Title: Ataxin 7-like 1 (Atxn7l1) in Mus musculus [B2RW07]

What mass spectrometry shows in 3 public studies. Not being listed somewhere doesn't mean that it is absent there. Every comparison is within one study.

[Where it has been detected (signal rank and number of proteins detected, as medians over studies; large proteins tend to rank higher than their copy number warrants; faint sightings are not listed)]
- mast cells: #4000 of 6600 (1 study)
- hepatoma cells: #5400 of 8600 (1 study)

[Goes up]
- medium from Atg7 knockout adipocytes vs medium from wild type adipocytes, both on high-fat diet [medium conditioned for 24 h by gonadal white adipose tissue adipocytes from high-fat-diet-fed mice]: 1.8x (n=4)